== YY1-associated protein 1 (YY1AP1) in Homo sapiens [Q9H869] ==

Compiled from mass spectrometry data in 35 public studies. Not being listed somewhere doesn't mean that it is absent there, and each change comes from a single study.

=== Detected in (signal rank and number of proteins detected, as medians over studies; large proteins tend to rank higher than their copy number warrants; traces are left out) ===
KCNR cells  no. 4100 of 8700 (1 study)
Mast97 cells  no. 4100 of 8700 (1 study)
MAST109 cells  no. 4200 of 8700 (1 study)
THP-1 cells  no. 3500 of 5900 (2 studies, 3400 to 3600)
cultured breast cell line  no. 4100 of 6900 (1 study)
MIA PaCa-2 cells  no. 4300 of 7000 (1 study)
RC-K8 cells  no. 4800 of 7800 (1 study)
NCI-H929 cells  no. 5500 of 8500 (1 study)
OPM-2 cells  no. 5600 of 8100 (1 study)
lymphoma cell lines  no. 6000 of 9100 (1 study)
JJN-3 cells  no. 5900 of 8400 (1 study)
1321N1 cells  no. 7400 of 11000 (1 study)

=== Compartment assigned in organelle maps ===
nucleus  NCI-H1568 cells, NCI-H1975 cells, NCI-H2009 cells, NCI-H727 cells, Flp-In 293 cells
high-density nucleosol, including ribosome  MCF7 cells, NCI-H322 cells, U251 cells

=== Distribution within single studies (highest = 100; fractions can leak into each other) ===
HCC70 cells 100, HCC1569 cells 75, HCC1187 cells 75, HCC1937 cells 60, down to LCC2 cells 54
HCC1599 cells 100, MDA-MB-453 cells 72, HCC1937 cells 49, BT-549 cells 49, down to MDA-MB-231 cells 33

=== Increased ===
human HEK293T cells | HBO1 overexpression vs empty vector | quantified only in HBO1 overexpression (n=3)
human HEK293T cells | MLN4924 vs DMSO in complete medium | 1.7× (n=4)
human U251 glioblastoma cells under continuous temozolomide treatment | temozolomide for 6 days vs untreated | 1.9× (n=5)
human U251 glioblastoma cells under continuous temozolomide treatment | temozolomide for 10 days vs untreated | 1.9× (n=5)

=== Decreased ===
human HCT116 cells with auxin-inducible degron-tagged UPF1 | auxin-induced UPF1 depletion (12 h) vs DMSO | 1.7× (n=3)
human HCT116 cells with auxin-inducible degron-tagged UPF1 | auxin-induced UPF1 depletion (15 h) vs DMSO | 1.8× (n=5)
human HCT116 cells with auxin-inducible degron-tagged UPF1 | auxin-induced UPF1 depletion (18 h) vs DMSO | 2.1× (n=5)
human HCT116 cells with auxin-inducible degron-tagged UPF1 | auxin-induced UPF1 depletion (24 h) vs DMSO | 2.6× (n=4)
human HEK293T cells | cysteine-free medium vs complete medium (24 h) | 1.7× (n=4)
human HFFF-TERT fibroblasts | vaccinia virus 12 h vs 18 h mock | 1.9× (n=3)
human KOLF2.1J iPSCs differentiated into neurons in culture | day 3 of neuronal differentiation vs undifferentiated iPSCs | 2.1× (n=5)
human Ff-I01 iPSCs differentiated into hepatocyte-like cells in 2D culture | day 13 of differentiation vs day 0 iPSCs | 2.1× (n=3)
human Ff-I01 iPSCs differentiated into hepatocyte-like cells in 2D culture | day 17 of differentiation vs day 0 iPSCs | 2.7× (n=2)
human Ff-I01 iPSCs differentiated into hepatocyte-like cells in 2D culture | day 21 of differentiation vs day 0 iPSCs | 2.6× (n=3)
human LNCaP cells | compound T (48 h) vs DMSO | 1.9× (n=3)
human MCF7 breast cancer cells | long-term estrogen-deprived (LTED) vs parental, both serum-starved and unstimulated | quantified only in parental 0 min (n=3)
human MDA-MB-231 breast cancer cells | palbociclib (7 days) vs DMSO, in serum-containing medium | 2.1× (n=2)
human MDA-MB-231 breast cancer cells | palbociclib (7 days) vs DMSO, serum-free medium for the last 24 h | 2× (n=3)
human PANC-1 pancreatic cancer cells | RMC-7977 (24 h) vs DMSO | 2.1× (n=3)
human PANC-1 pancreatic cancer cells | RMC-7977 (168 h) vs DMSO | 1.6× (n=3)
human PaTu-8988T pancreatic cancer cells | 5 uM brequinar (24 h) vs DMSO | 1.5× (n=3)
PMA-differentiated human THP-1 macrophages vs human THP-1 cells | PMA-differentiated M0 macrophages vs undifferentiated THP-1 monocytes | 2.6× (n=3)

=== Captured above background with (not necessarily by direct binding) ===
RNA pull-downs from nuclear extract of human cultured cells | modified AMANZI A RNA pull-down vs sense control RNA pull-down | 2.4× (n=3)
RNA pull-downs from nuclear extract of human cultured cells | unmodified AMANZI A RNA pull-down vs sense control RNA pull-down | 2.6× (n=3)
streptavidin pull-downs of BioID-labelled proteins from human Flp-In T-REx 293 cells | PIH1D1 BioID vs EGFP BioID, with FBS | 2.7× (n=3)
streptavidin pull-downs of BioID-labelled proteins from human Flp-In T-REx 293 cells | PIH1D1 BioID vs EGFP BioID, starvation | 4.5× (n=3)
streptavidin pull-downs of BioID-labelled proteins from human Flp-In T-REx 293 cells | RPAP3 BioID vs EGFP BioID, starvation | 2.3× (n=3)
pull-downs with recombinant AMP-Rlig1 from lysates of human HEK293 Rlig1-knockout cells vs pull-downs with beads alone from lysates of human HEK293 Rlig1-knockout cells | AMP-Rlig1 pull-down vs bead control, unstressed cells | quantified only in AMP-Rlig1 (n=3)
pull-downs with recombinant K57A-Rlig1 from lysates of human HEK293 Rlig1-knockout cells vs pull-downs with beads alone from lysates of human HEK293 Rlig1-knockout cells | K57A-Rlig1 pull-down vs bead control, unstressed cells | quantified only in K57A-Rlig1 (n=3)
pull-downs with recombinant K57A-Rlig1 from lysates of human HEK293 Rlig1-knockout cells vs pull-downs with beads alone from lysates of human HEK293 Rlig1-knockout cells | K57A-Rlig1 pull-down vs bead control, menadione-treated cells | quantified only in K57A-Rlig1 (n=3)
streptavidin pull-downs from human HEK293T cells transiently expressing BirA* fusion proteins | BirA*-PHF21A pull-down vs BirA*-NLS | 5.5× (n=3)
streptavidin pull-downs of biotinylated proteins from human RKO cells expressing TurboID-TRIM52 vs streptavidin pull-downs of biotinylated proteins from human RKO cells expressing TurboID-EGFP | TurboID-TRIM52 pull-down vs TurboID-EGFP pull-down, both untreated | 5.7× (n=3)
streptavidin pull-downs of biotinylated proteins from human RKO cells expressing TurboID-TRIM52 vs streptavidin pull-downs of biotinylated proteins from human RKO cells expressing TurboID-EGFP | TurboID-TRIM52 pull-down vs TurboID-EGFP pull-down, both with epoxomicin | 5.3× (n=3)

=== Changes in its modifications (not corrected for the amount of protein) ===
S561 phosphorylation (Q9H869): human DLD-1 cells | 10% serum (10 min) vs untreated | 2.8× lower (n=4)
S724 phosphorylation (Q9H869): human PANC-1 pancreatic carcinoma cells | vvDD-IL2 vaccinia virus infection vs mock | 1.4× lower (n=4)
S724 phosphorylation (Q9H869): human pancreatic ductal adenocarcinoma cells | copanlisib plus subasumstat (24 h) vs vehicle control (24 h) | 1.6× lower (n=3)